**Xenopus tropicalis Tubulin-specific chaperone A (tbca) [A4QNK9]**

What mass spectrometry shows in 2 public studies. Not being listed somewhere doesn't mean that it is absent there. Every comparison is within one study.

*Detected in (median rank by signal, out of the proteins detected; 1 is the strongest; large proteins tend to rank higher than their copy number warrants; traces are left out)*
• toe tip with claw; rank 840 of 2100 (1 study)
• embryo; rank 1100 of 1900 (1 study)
• toe tip; rank 1500 of 2300 (1 study)

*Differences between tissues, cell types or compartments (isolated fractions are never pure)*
• clawed inner toe tips vs back skin — Xenopus tropicalis — 7.1-fold higher (n=3)